Adnp2 – Activity-dependent neuroprotector homeobox protein 2 in Mus musculus [Q8CHC8]

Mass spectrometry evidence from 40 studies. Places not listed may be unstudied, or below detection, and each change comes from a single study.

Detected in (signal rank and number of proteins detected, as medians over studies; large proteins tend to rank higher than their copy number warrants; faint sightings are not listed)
CGR8 cells — no. 1700 of 6000 (1 study)
fetal liver HSPCs — no. 1400 of 3800 (1 study)
Th17 cells — no. 2200 of 6000 (1 study)
pluripotent stem cells — no. 2600 of 7000 (1 study)
bone marrow inflammatory monocytes — no. 2600 of 6700 (1 study)
lymph node T cells — no. 3200 of 7000 (1 study)
embryonic stem cells — no. 3200 of 6100 (9 studies, middle half 3100 to 3800)
ML-1 cells — no. 3400 of 7000 (1 study)
Th2 cells — no. 3800 of 7100 (1 study)
B cells — no. 4000 of 7500 (1 study)
retinal progenitor cells — no. 3100 of 4700 (1 study)
LLC cells — no. 3500 of 5500 (1 study)
embryo — no. 3600 of 5700 (1 study)
embryonic fibroblasts — no. 3900 of 6400 (1 study)
anterior presomitic mesoderm — no. 4500 of 7500 (1 study)
posterior presomitic mesoderm — no. 4500 of 7400 (1 study)
embryo head — no. 5000 of 7400 (1 study)
blood progenitor cells — no. 5300 of 8300 (1 study)
IMG microglial cells — no. 5300 of 8100 (1 study)
somites — no. 5200 of 7500 (1 study)
MIN6 cells — no. 5500 of 8300 (1 study)
CD8+ T cells — no. 5300 of 7700 (1 study)

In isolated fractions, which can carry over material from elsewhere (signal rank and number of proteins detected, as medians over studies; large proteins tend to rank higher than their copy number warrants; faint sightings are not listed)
embryonic stem cells, mitotic chromosomes — no. 720 of 3100 (1 study)
embryonic stem cells, chromatin — no. 1100 of 6100 (2 studies, 730 to 1400)
pluripotent stem cells, chromatin — no. 1300 of 5600 (1 study)

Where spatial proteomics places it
nuclear chromatin — E14TG2a cells
chromatin — E14TG2a cells

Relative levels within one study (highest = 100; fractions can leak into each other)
fractions of neural stem cells: nucleus 100, whole 19, cytosol 8

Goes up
anti-CD40 + IL-4 (40 h) vs naive [B cells purified from lymph nodes of adult C57BL/6 mice]: 2.1x (n=3)
anti-IgM + anti-CD40 + IL-4 (40 h) vs naive [B cells purified from lymph nodes of adult C57BL/6 mice]: 1.7x (n=3)
anti-IgM + IL-4 (40 h) vs naive [B cells purified from lymph nodes of adult C57BL/6 mice]: 1.9x (n=3)

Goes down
48 h vs 0 h [mouse embryonic stem cell-derived gastruloids]: quantified only in 0 h (n=3)

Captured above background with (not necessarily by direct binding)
HA-IKZF1 wild-type pull-down vs control cells pull-down [anti-HA pull-downs from mouse B3 pre-B cells]: quantified only in IKZF1 wild type (n=3)
CBX1 reader-BASU pull-down vs nuclear BASU alone [streptavidin pull-downs of nuclear lysates from mouse embryonic stem cells expressing BASU-tagged constructs]: 5.6x (n=4)
CBX7 reader-BASU pull-down vs nuclear BASU alone [streptavidin pull-downs of nuclear lysates from mouse embryonic stem cells expressing BASU-tagged constructs]: 2.5x (n=4)
MBD1 MBD reader-BASU pull-down vs nuclear BASU alone [streptavidin pull-downs of nuclear lysates from mouse embryonic stem cells expressing BASU-tagged constructs]: 2.1x (n=4)
flow-sorted mitotic chromosomes vs mitotic lysate pellet [mitotic lysate pellet of metaphase-arrested mouse E14Tg2a embryonic stem cells]: 7x (n=3)
BirA*-LSD1 pull-down vs BirA*-NLS, retinoic acid for 66 h [streptavidin pull-downs from mouse embryonic stem cells stably expressing BirA* fusion proteins]: 3.3x (n=4)
H3K9me3-targeted ProtA-Turbo vs IgG-targeted control, in Suv39h wild-type cells [streptavidin pull-downs after antibody-targeted ProtA-Turbo biotinylation in mouse embryonic stem cells]: 7.5x (n=2)
H3K9me3-targeted ProtA-Turbo vs IgG-targeted control, in Suv39h1/2 double knockout cells [streptavidin pull-downs after antibody-targeted ProtA-Turbo biotinylation in mouse embryonic stem cells]: 4.8x (n=3)
ADNP2-Avi-3xFLAG pull-down vs untagged control [streptavidin pull-downs from mouse embryonic stem cells]: quantified only in ADNP2 bait (n=3)
ADNP2-Avi-3xFLAG pull-down vs untagged parental control [streptavidin pull-downs from mouse embryonic stem cells]: quantified only in ADNP2 bait, Adnp KO (n=3)
POLE3-TurboID pull-down vs control [streptavidin pull-downs of biotinylated proteins from S-phase synchronized mouse NIH3T3 cells]: quantified only in POLE3 (n=2)

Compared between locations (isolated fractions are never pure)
nucleus vs whole cell input [mouse neural stem cells]: 4.7x higher (n=4)
nucleus vs cytosol [mouse neural stem cells]: 11x higher (n=4)

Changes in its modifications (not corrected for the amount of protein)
S1162 phosphorylation (Q8CHC8): etoposide (0.5 µM, 4 h) vs untreated [mouse embryonic stem cells grown in SILAC medium]: 17x higher (n=2)